== PE O-17:1_18:1 ==

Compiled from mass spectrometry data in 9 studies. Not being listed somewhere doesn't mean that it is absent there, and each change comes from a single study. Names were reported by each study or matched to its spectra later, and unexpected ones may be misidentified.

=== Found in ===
- HEK293 cells (Homo sapiens) — 1 study
- tongue (Homo sapiens) — 1 study
- A549 cells (Homo sapiens) — 1 study
- A549 cells (Homo sapiens with Rickettsia parkeri) — 1 study
- blood (Homo sapiens) — 1 study
- brain (Mus musculus) — 1 study
- ear skin (Mus musculus) — 1 study
- skeletal muscle (Mus musculus) — 1 study
- liver (Mus musculus) — 1 study
- inguinal adipose tissue (Mus musculus) — 1 study
- perigonadal adipose tissue (Mus musculus) — 1 study

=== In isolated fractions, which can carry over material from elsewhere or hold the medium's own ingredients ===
- SK-MEL-28 cells, extracellular vesicles (Homo sapiens) — 1 study
- skeletal muscle, mitochondria (Mus musculus) — 1 study

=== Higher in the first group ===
- human HCT 116 colon carcinoma cells; outer layer of 3D spheroid vs 2D monolayer: 1.7-fold (n=4)